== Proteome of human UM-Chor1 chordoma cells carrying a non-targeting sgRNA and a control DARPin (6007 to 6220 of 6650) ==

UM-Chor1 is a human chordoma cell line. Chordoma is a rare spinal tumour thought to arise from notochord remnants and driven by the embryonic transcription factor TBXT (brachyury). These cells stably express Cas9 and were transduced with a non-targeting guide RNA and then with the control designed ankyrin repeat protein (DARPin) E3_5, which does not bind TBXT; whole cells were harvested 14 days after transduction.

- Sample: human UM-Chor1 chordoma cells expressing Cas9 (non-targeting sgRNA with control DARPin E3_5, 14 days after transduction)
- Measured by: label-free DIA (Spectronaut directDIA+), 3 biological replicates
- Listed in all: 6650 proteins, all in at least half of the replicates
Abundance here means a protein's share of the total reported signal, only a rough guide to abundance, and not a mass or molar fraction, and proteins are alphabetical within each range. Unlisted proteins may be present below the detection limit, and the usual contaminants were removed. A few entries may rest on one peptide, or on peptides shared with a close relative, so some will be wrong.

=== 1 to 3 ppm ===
ABL1; ACCS; ACOT2; ACVR1B; ADPRM; AMD1; ANKRD13D/ANKRD13A; ANKRD40; ANO8; ARF1.
ARHGEF37; ARSB; ARVCF; ASXL2; ATAD5; ATP11C; ATP8A1; ATP8B1; BAZ1A; BECN1.
BIN3; BMI1; BSDC1; BTBD9; C12orf57; C1orf174; C2CD2L; C2orf72; C6orf136; CACNB3.
CALCOCO1; CAND2; CASTOR2; CCDC88B; CD320; CD99L2; CDC26; CDC42SE1; CDK19; CEP97.
CES4A; CFAP36; CHEK1; CHKB; CHMP2B; CILK1; CKAP2; CKAP2L; CNRIP1; COL1A1.
COL3A1; CPEB2/CPEB3; CSNK1G3; CYB561A3; DAP; DDX19B; DENND6A; DIP2C; DMWD; DNAJC16.
DUS4L; EDEM2; EEPD1; EIF4E3; EIF4ENIF1; ERCC8; FAM136A; FAM200C; FAM32A; FBXL8.
FDX1; FPGS; FSTL3; GAREM1; GPR155; GTPBP8; H2AC20/H2AC18; HELLS; HEMK2; HERC1.
HSF1/HSF2; HYPK; ING2; ITGAE; ITGB2; JOSD2; KAT8; KIAA0319L; KLHDC10; KMT2A.
LAPTM4A; LARP1B; LOXL2; LRRC1; LSM11; LTBP1; MACO1; MANBAL; MAPK11; MCCC1.
MED27; METTL15; MFAP3; MGME1; MMP24OS; MREG; MRGPRX4; MRNIP; MRTFA; MTCL1.
MVB12B; NDUFA7; NDUFB6; NEDD1; NFKBIL1; NKIRAS1; NOL3; NSD2; NSD3; NSL1.
NSMCE3; NUDT22; NXPH4; OFD1; PAG1; PC; PDF; PDK3; PDZD11; PHF10.
PHLPP2; PJA2; PKMYT1; PLEKHM2; POM121; POPDC1; PPP2R1B; PRXL2B; PTCD1; PUS3.
RAB11A; RAB15; RAB31; RASGRF2; RAVER2; RBFOX2; RBM20; RFFL; RFK; RFTN1.
RHBDL2; RNF214; RTL8B/RTL8A; RUSC2; SALL3; SCAF8; SCARA5; SELENOK; SENP8; SERAC1.
SGF29; SH3BP2; SLC25A36; SLC29A3; SLC38A9; SLC66A1; SLC7A6OS; SMIM12; SNAP47; SOWAHA.
SRCIN1; STK11; SUMO2; SYAP1; SYNRG; TADA3; TAF1/TAF1L; TAS2R60; TCEAL3; TENT2.
TEPSIN; TGS1; THAP12; THUMPD2; TLK2; TNRC6B; TOP3A; TOPBP1; TPD52L1; TRIM24.
TRIM27; TRMT13; TRMT2B; TRMT61B; TSEN15; TTC33; TTC38; TXNL4B; UBB/UBC; UBE2J2.
UBTD2; UHRF1; UNK; USP3; USP9Y; ZBTB20; ZCCHC17; ZER1; ZNF24; ZNF384.
ZNF460; ZNF510; ZNG1F/ZNG1C/ZNG1E; ZSWIM6.